## VPS4, AAA-ATPase of VPS4/SKD1 family___(1 of 1) K12196 - vacuolar protein-sorting-associated protein 4 (VPS4) in Chlamydomonas reinhardtii

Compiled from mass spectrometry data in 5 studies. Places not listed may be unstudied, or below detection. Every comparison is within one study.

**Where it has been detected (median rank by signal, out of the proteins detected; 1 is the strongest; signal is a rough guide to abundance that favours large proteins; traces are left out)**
cultured cells: #1800 of 3300 (2 studies)

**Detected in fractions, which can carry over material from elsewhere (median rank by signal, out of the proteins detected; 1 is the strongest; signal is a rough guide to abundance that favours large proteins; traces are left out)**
cultured cells, extracellular vesicles: #190 of 1400 (1 study)

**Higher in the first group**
0.2 M NaCl for 18 h vs time-matched control without added NaCl, in cultures of Chlamydomonas reinhardtii low-starch strain CC-4325 sta1-1 grown in TAP medium: 1.3x (n=2)
high light for 24 h vs normal light, in Chlamydomonas reinhardtii cells grown photoautotrophically in TP medium (strains CC-124, CC-125 and CC-4375 IFT46::YFP): 2.5x (n=12)